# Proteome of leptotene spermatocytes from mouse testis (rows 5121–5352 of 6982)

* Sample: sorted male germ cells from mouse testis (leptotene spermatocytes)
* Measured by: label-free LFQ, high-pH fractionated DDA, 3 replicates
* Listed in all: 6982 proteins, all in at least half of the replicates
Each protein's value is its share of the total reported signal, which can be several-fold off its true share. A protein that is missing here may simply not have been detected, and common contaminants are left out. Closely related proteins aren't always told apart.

| rank | gene | protein name | amount (ppm) |
| --- | --- | --- | --- |
| 5121 | Ppt2 | Lysosomal thioesterase PPT2 | 6.4 |
| 5122 | Cep162 | Centrosomal protein of 162 kDa | 6.4 |
| 5123 | Ankib1 | Ankyrin repeat and IBR domain-containing protein 1 | 6.4 |
| 5124 | Commd7 | COMM domain-containing protein 7 | 6.4 |
| 5125 | Igf1r | Insulin-like growth factor 1 receptor | 6.4 |
| 5126 | Engase | Cytosolic endo-beta-N-acetylglucosaminidase | 6.4 |
| 5127 | Fhl1 | Four and a half LIM domains protein 1 | 6.4 |
| 5128 | H2ab1 | Histone H2A-Bbd type 1 | 6.4 |
| 5129 | Rnf138 | E3 ubiquitin-protein ligase RNF138 | 6.4 |
| 5130 | Nudt4 | Diphosphoinositol polyphosphate phosphohydrolase 2 | 6.4 |
| 5131 | Ap5b1 | AP-5 complex subunit beta-1 | 6.4 |
| 5132 | Surf1 | Surfeit locus protein 1 | 6.3 |
| 5133 | Kmt5c | Histone-lysine N-methyltransferase KMT5C | 6.3 |
| 5134 | Znf385a | Zinc finger protein 385A | 6.3 |
| 5135 | Zc3hav1l | Zinc finger CCCH-type antiviral protein 1-like | 6.3 |
| 5136 | Med19 | Mediator of RNA polymerase II transcription subunit 19 | 6.3 |
| 5137 | Oxnad1 | Oxidoreductase NAD-binding domain-containing protein 1 | 6.3 |
| 5138 | Abracl | Costars family protein ABRACL | 6.3 |
| 5139 | Traf2 | TNF receptor-associated factor 2 | 6.3 |
| 5140 | Manea | Glycoprotein endo-alpha-1,2-mannosidase | 6.3 |
| 5141 | Sdhaf4 | Succinate dehydrogenase assembly factor 4, mitochondrial | 6.3 |
| 5142 | Tvp23b | Golgi apparatus membrane protein TVP23 homolog B | 6.3 |
| 5143 | Cyth3 | Cytohesin-3 | 6.3 |
| 5144 | Znf280d | Zinc finger protein 280D | 6.3 |
| 5145 | Ten1 | CST complex subunit TEN1 | 6.3 |
| 5146 | Cnnm3 | Metal transporter CNNM3 | 6.3 |
| 5147 | Kansl2 | KAT8 regulatory NSL complex subunit 2 | 6.2 |
| 5148 | Eaf1 | ELL-associated factor 1 | 6.2 |
| 5149 | Sqstm1 | Sequestosome-1 | 6.2 |
| 5150 | Aga | N(4)-(beta-N-acetylglucosaminyl)-L-asparaginase | 6.2 |
| 5151 | Cby2 | Protein chibby homolog 2 | 6.2 |
| 5152 | Unc119 | Protein unc-119 homolog A | 6.2 |
| 5153 | Ccnt1 | Cyclin-T1 | 6.2 |
| 5154 | Tada3 | Transcriptional adapter 3 | 6.2 |
| 5155 | Fam120c | Constitutive coactivator of PPAR-gamma-like protein 2 | 6.2 |
| 5156 | Pdzd11 | PDZ domain-containing protein 11 | 6.2 |
| 5157 | Dnaja4 | DnaJ homolog subfamily A member 4 | 6.2 |
| 5158 | Pacs2 | Phosphofurin acidic cluster sorting protein 2 | 6.2 |
| 5159 | Prkd3 | Serine/threonine-protein kinase D3 | 6.2 |
| 5160 | Itgav | Integrin alpha-V | 6.2 |
| 5161 | Aggf1 | Angiogenic factor with G patch and FHA domains 1 | 6.2 |
| 5162 | Col2a1 | Collagen alpha-1(II) chain | 6.2 |
| 5163 | Plod2 | Procollagen-lysine,2-oxoglutarate 5-dioxygenase 2 | 6.2 |
| 5164 | Vps26c | Vacuolar protein sorting-associated protein 26C | 6.2 |
| 5165 | Usp16 | Ubiquitin carboxyl-terminal hydrolase 16 | 6.2 |
| 5166 | Cyb5a | Cytochrome b5 | 6.1 |
| 5167 | Ska1 | SKA complex subunit 1 | 6.1 |
| 5168 | Rcbtb1 | RCC1 and BTB domain-containing protein 1 | 6.1 |
| 5169 | Bola3 | BolA-like protein 3 | 6.1 |
| 5170 | Taok2 | Serine/threonine-protein kinase TAO2 | 6.1 |
| 5171 | Q9DAE7 | Uncharacterized protein C11orf97 homolog | 6.1 |
| 5172 | Syngr4 | Synaptogyrin-4 | 6.1 |
| 5173 | Ddx28 | Probable ATP-dependent RNA helicase DDX28 | 6.1 |
| 5174 | Dph7 | Diphthine methyltransferase | 6.1 |
| 5175 | Aifm3 | Apoptosis-inducing factor 3 | 6.1 |
| 5176 | Fancg | Fanconi anemia group G protein homolog | 6.1 |
| 5177 | Rpap2 | Putative RNA polymerase II subunit B1 CTD phosphatase Rpap2 | 6 |
| 5178 | Taf11 | Transcription initiation factor TFIID subunit 11 | 6 |
| 5179 | Ormdl3 | ORM1-like protein 3 | 6 |
| 5180 | Retreg3 | Reticulophagy regulator 3 | 6 |
| 5181 | Prex1 | Phosphatidylinositol 3,4,5-trisphosphate-dependent Rac exchanger 1 protein | 6 |
| 5182 | Dnajc18 | DnaJ homolog subfamily C member 18 | 6 |
| 5183 | Kras | GTPase KRas | 6 |
| 5184 | Med31 | Mediator of RNA polymerase II transcription subunit 31 | 6 |
| 5185 | Mau2 | MAU2 chromatid cohesion factor homolog | 6 |
| 5186 | Sharpin | Sharpin | 6 |
| 5187 | Enpp4 | Bis(5'-adenosyl)-triphosphatase enpp4 | 6 |
| 5188 | Q8C5K5 | Uncharacterized protein CXorf38 homolog | 6 |
| 5189 | Atg101 | Autophagy-related protein 101 | 6 |
| 5190 | Zfyve21 | Zinc finger FYVE domain-containing protein 21 | 6 |
| 5191 | Ift57 | Intraflagellar transport protein 57 homolog | 6 |
| 5192 | Snx15 | Sorting nexin-15 | 6 |
| 5193 | Gpbp1 | Vasculin | 5.9 |
| 5194 | Hebp1 | Heme-binding protein 1 | 5.9 |
| 5195 | Mccc1 | Methylcrotonoyl-CoA carboxylase subunit alpha, mitochondrial | 5.9 |
| 5196 | Itgb3bp | Centromere protein R | 5.9 |
| 5197 | Pggt1b | Geranylgeranyl transferase type-1 subunit beta | 5.9 |
| 5198 | Ska2 | SKA complex subunit 2 | 5.9 |
| 5199 | Sirt7 | NAD-dependent protein deacetylase sirtuin-7 | 5.9 |
| 5200 | Gdpgp1 | GDP-D-glucose phosphorylase 1 | 5.9 |
| 5201 | Fam83d | Protein FAM83D | 5.9 |
| 5202 | Kbtbd8 | Kelch repeat and BTB domain-containing protein 8 | 5.9 |
| 5203 | Cep250 | Centrosome-associated protein CEP250 | 5.9 |
| 5204 | Polr3k | DNA-directed RNA polymerase III subunit RPC10 | 5.9 |
| 5205 | Mtch1 | Mitochondrial carrier homolog 1 | 5.9 |
| 5206 | Srek1 | Splicing regulatory glutamine/lysine-rich protein 1 | 5.9 |
| 5207 | Trp53i11 | Tumor protein p53-inducible protein 11 | 5.9 |
| 5208 | TCAIM | T-cell activation inhibitor, mitochondrial | 5.9 |
| 5209 | Rhog | Rho-related GTP-binding protein RhoG | 5.9 |
| 5210 | Fermt3 | Fermitin family homolog 3 | 5.9 |
| 5211 | Znhit6 | Box C/D snoRNA protein 1 | 5.8 |
| 5212 | Ciao2a | Cytosolic iron-sulfur assembly component 2A | 5.8 |
| 5213 | Gtsf1 | Gametocyte-specific factor 1 | 5.8 |
| 5214 | Map1lc3b | Microtubule-associated protein 1 light chain 3 beta | 5.8 |
| 5215 | Hmox1 | Heme oxygenase 1 | 5.8 |
| 5216 | Rab29 | Ras-related protein Rab-7L1 | 5.8 |
| 5217 | Nagpa | N-acetylglucosamine-1-phosphodiester alpha-N-acetylglucosaminidase | 5.8 |
| 5218 | Cox15 | Heme A synthase COX15 | 5.8 |
| 5219 | Wdr59 | GATOR2 complex protein WDR59 | 5.8 |
| 5220 | Smpd1 | Sphingomyelin phosphodiesterase | 5.8 |
| 5221 | Ripk3 | Receptor-interacting serine/threonine-protein kinase 3 | 5.8 |
| 5222 | Per1 | Period circadian protein homolog 1 | 5.8 |
| 5223 | Hsf1 | Heat shock factor protein 1 | 5.8 |
| 5224 | Tmem165 | Putative divalent cation/proton antiporter TMEM165 | 5.8 |
| 5225 | Bckdk | Branched-chain alpha-ketoacid dehydrogenase kinase | 5.8 |
| 5226 | Usp2 | Ubiquitin carboxyl-terminal hydrolase 2 | 5.8 |
| 5227 | Sfmbt1 | Scm-like with four MBT domains protein 1 | 5.8 |
| 5228 | Elp5 | Elongator complex protein 5 | 5.8 |
| 5229 | Rpl10l | Large ribosomal subunit protein uL16-like | 5.7 |
| 5230 | Slc47a2 | Multidrug and toxin extrusion protein 2 | 5.7 |
| 5231 | Slc25a35 | Solute carrier family 25 member 35 | 5.7 |
| 5232 | Map3k20 | Mitogen-activated protein kinase kinase kinase 20 | 5.7 |
| 5233 | Ankmy1 | Ankyrin repeat and MYND domain-containing protein 1 | 5.7 |
| 5234 | Ptdss1 | Phosphatidylserine synthase 1 | 5.7 |
| 5235 | Timm10b | Mitochondrial import inner membrane translocase subunit Tim10 B | 5.7 |
| 5236 | Farp2 | FERM, ARHGEF and pleckstrin domain-containing protein 2 | 5.7 |
| 5237 | Cops9 | COP9 signalosome complex subunit 9 | 5.7 |
| 5238 | Ctcfl | Transcriptional repressor CTCFL | 5.7 |
| 5239 | Abat | 4-aminobutyrate aminotransferase, mitochondrial | 5.7 |
| 5240 | Dlg3 | Disks large homolog 3 | 5.6 |
| 5241 | Sacs | Sacsin | 5.6 |
| 5242 | Lrrc14 | Leucine-rich repeat-containing protein 14 | 5.6 |
| 5243 | Ppp1r35 | Protein phosphatase 1 regulatory subunit 35 | 5.6 |
| 5244 | Klhl15 | Kelch-like protein 15 | 5.6 |
| 5245 | Sec14l2 | SEC14-like protein 2 | 5.6 |
| 5246 | Casp6 | Caspase-6 | 5.6 |
| 5247 | Lrch3 | DISP complex protein LRCH3 | 5.6 |
| 5248 | Aktip | AKT-interacting protein | 5.6 |
| 5249 | Stat2 | Signal transducer and activator of transcription 2 | 5.6 |
| 5250 | Rab3d | Ras-related protein Rab-3D | 5.6 |
| 5251 | Zc3hav1 | Zinc finger CCCH-type antiviral protein 1 | 5.6 |
| 5252 | Tor2a | Torsin-2A | 5.6 |
| 5253 | Bod1 | Biorientation of chromosomes in cell division protein 1 | 5.5 |
| 5254 | Mrpl30 | Large ribosomal subunit protein uL30m | 5.5 |
| 5255 | Entpd4 | Ectonucleoside triphosphate diphosphohydrolase 4 | 5.5 |
| 5256 | Maip1 | m-AAA protease-interacting protein 1, mitochondrial | 5.5 |
| 5257 | Ptgr3 | Prostaglandin reductase-3 | 5.5 |
| 5258 | Tyw3 | tRNA wybutosine-synthesizing protein 3 homolog | 5.5 |
| 5259 | Trap1a | Tumor rejection antigen P815A | 5.5 |
| 5260 | Scap | Sterol regulatory element-binding protein cleavage-activating protein | 5.5 |
| 5261 | Tpk1 | Thiamine pyrophosphokinase 1 | 5.5 |
| 5262 | Stx4 | Syntaxin-4 | 5.5 |
| 5263 | Stk36 | Serine/threonine-protein kinase 36 | 5.5 |
| 5264 | Q9D7E4 | UPF0449 protein C19orf25 homolog | 5.5 |
| 5265 | Lpin2 | Phosphatidate phosphatase LPIN2 | 5.5 |
| 5266 | Cobll1 | Cordon-bleu protein-like 1 | 5.4 |
| 5267 | Ttll4 | Tubulin monoglutamylase TTLL4 | 5.4 |
| 5268 | Nfkbib | NF-kappa-B inhibitor beta | 5.4 |
| 5269 | Ankrd49 | Ankyrin repeat domain-containing protein 49 | 5.4 |
| 5270 | Hlcs | Biotin--protein ligase | 5.4 |
| 5271 | Kat14 | Cysteine-rich protein 2-binding protein | 5.4 |
| 5272 | Sort1 | Sortilin | 5.4 |
| 5273 | Pfn3 | Profilin-3 | 5.4 |
| 5274 | B3galt6 | Beta-1,3-galactosyltransferase 6 | 5.4 |
| 5275 | Dph1 | 2-(3-amino-3-carboxypropyl)histidine synthase subunit 1 | 5.4 |
| 5276 | Nkap | NF-kappa-B-activating protein | 5.4 |
| 5277 | Rnf25 | E3 ubiquitin-protein ligase RNF25 | 5.4 |
| 5278 | Xpr1 | Solute carrier family 53 member 1 | 5.4 |
| 5279 | Gpatch4 | G patch domain-containing protein 4 | 5.4 |
| 5280 | Pan2 | PAN2-PAN3 deadenylation complex catalytic subunit Pan2 | 5.4 |
| 5281 | Map2 | Microtubule-associated protein 2 | 5.4 |
| 5282 | Ago4 | Protein argonaute-4 | 5.4 |
| 5283 | Abcg2 | Broad substrate specificity ATP-binding cassette transporter ABCG2 | 5.4 |
| 5284 | Ccnb1 | G2/mitotic-specific cyclin-B1 | 5.4 |
| 5285 | Ndrg4 | Protein NDRG4 | 5.4 |
| 5286 | Ccdc91 | Coiled-coil domain-containing protein 91 | 5.4 |
| 5287 | Mbd2 | Methyl-CpG-binding domain protein 2 | 5.4 |
| 5288 | Kif18a | Kinesin-like protein KIF18A | 5.4 |
| 5289 | Sh3bp1 | SH3 domain-binding protein 1 | 5.4 |
| 5290 | Sdr39u1 | Epimerase family protein SDR39U1 | 5.4 |
| 5291 | Plb1 | Phospholipase B1, membrane-associated | 5.3 |
| 5292 | Gnptg | N-acetylglucosamine-1-phosphotransferase subunit gamma | 5.3 |
| 5293 | Mrnip | MRN complex-interacting protein | 5.3 |
| 5294 | Anapc10 | Anaphase-promoting complex subunit 10 | 5.3 |
| 5295 | Nkiras1 | NF-kappa-B inhibitor-interacting Ras-like protein 1 | 5.3 |
| 5296 | Clock | Circadian locomoter output cycles protein kaput | 5.3 |
| 5297 | Ttc7a | Tetratricopeptide repeat protein 7A | 5.3 |
| 5298 | Dennd6a | Protein DENND6A | 5.3 |
| 5299 | Phospho2 | Pyridoxal phosphate phosphatase PHOSPHO2 | 5.3 |
| 5300 | Pfkfb2 | 6-phosphofructo-2-kinase/fructose-2,6-bisphosphatase 2 | 5.3 |
| 5301 | Slc39a6 | Zinc transporter ZIP6 | 5.3 |
| 5302 | Rmc1 | Regulator of MON1-CCZ1 complex | 5.3 |
| 5303 | Ccna2 | Cyclin-A2 | 5.3 |
| 5304 | Carm1 | Histone-arginine methyltransferase CARM1 | 5.3 |
| 5305 | Pip5k1a | Phosphatidylinositol 4-phosphate 5-kinase type-1 alpha | 5.2 |
| 5306 | Atf7ip | Activating transcription factor 7-interacting protein 1 | 5.2 |
| 5307 | Ubn2 | Ubinuclein-2 | 5.2 |
| 5308 | Lin52 | Protein lin-52 homolog | 5.2 |
| 5309 | Uhrf2 | E3 ubiquitin-protein ligase UHRF2 | 5.2 |
| 5310 | Rpgrip1l | Protein fantom | 5.2 |
| 5311 | Pycard | Apoptosis-associated speck-like protein containing a CARD | 5.2 |
| 5312 | Akt2 | RAC-beta serine/threonine-protein kinase | 5.2 |
| 5313 | Ube3b | Ubiquitin-protein ligase E3B | 5.2 |
| 5314 | Rfxap | Regulatory factor X-associated protein | 5.2 |
| 5315 | Dgkz | Diacylglycerol kinase zeta | 5.2 |
| 5316 | Sgk3 | Serine/threonine-protein kinase Sgk3 | 5.2 |
| 5317 | Dph5 | Diphthine methyl ester synthase | 5.2 |
| 5318 | Gtf3c6 | General transcription factor 3C polypeptide 6 | 5.2 |
| 5319 | Mycbpap | MYCBP-associated protein | 5.2 |
| 5320 | Sumf2 | Inactive C-alpha-formylglycine-generating enzyme 2 | 5.2 |
| 5321 | Itprid2 | Protein ITPRID2 | 5.2 |
| 5322 | Rcor1 | REST corepressor 1 | 5.2 |
| 5323 | Fsip2 | Fibrous sheath-interacting protein 2 | 5.2 |
| 5324 | Bag2 | BAG family molecular chaperone regulator 2 | 5.2 |
| 5325 | Aldh1b1 | Aldehyde dehydrogenase X, mitochondrial | 5.1 |
| 5326 | Tbck | TBC domain-containing protein kinase-like protein | 5.1 |
| 5327 | Anapc13 | Anaphase-promoting complex subunit 13 | 5.1 |
| 5328 | Polr1h | DNA-directed RNA polymerase I subunit RPA12 | 5.1 |
| 5329 | Adam17 | Disintegrin and metalloproteinase domain-containing protein 17 | 5.1 |
| 5330 | Otud7b | OTU domain-containing protein 7B | 5.1 |
| 5331 | Ptpmt1 | Phosphatidylglycerophosphatase and protein-tyrosine phosphatase 1 | 5.1 |
| 5332 | Chlsn | Cholesin | 5.1 |
| 5333 | Wasf2 | Actin-binding protein WASF2 | 5.1 |
| 5334 | Gyg1 | Glycogenin-1 | 5.1 |
| 5335 | Gcdh | Glutaryl-CoA dehydrogenase, mitochondrial | 5.1 |
| 5336 | Man2a2 | Alpha-mannosidase 2x | 5.1 |
| 5337 | Syn1 | Synapsin-1 | 5.1 |
| 5338 | Cdca7l | Cell division cycle-associated 7-like protein | 5.1 |
| 5339 | Mcoln1 | Mucolipin-1 | 5.1 |
| 5340 | Apba1 | Amyloid-beta A4 precursor protein-binding family A member 1 | 5.1 |
| 5341 | Taf13 | Transcription initiation factor TFIID subunit 13 | 5.1 |
| 5342 | Gramd1c | Protein Aster-C | 5.1 |
| 5343 | Bdh1 | D-beta-hydroxybutyrate dehydrogenase, mitochondrial | 5 |
| 5344 | Idua | Alpha-L-iduronidase | 5 |
| 5345 | Hyal2 | Hyaluronidase-2 | 5 |
| 5346 | Maged1 | Melanoma-associated antigen D1 | 5 |
| 5347 | Cinp | Cyclin-dependent kinase 2-interacting protein | 5 |
| 5348 | Dbn1 | Drebrin | 5 |
| 5349 | Spata33 | Spermatogenesis-associated protein 33 | 5 |
| 5350 | Tmem128 | Transmembrane protein 128 | 5 |
| 5351 | Arid2 | AT-rich interactive domain-containing protein 2 | 5 |
| 5352 | Rab6b | Ras-related protein Rab-6B | 5 |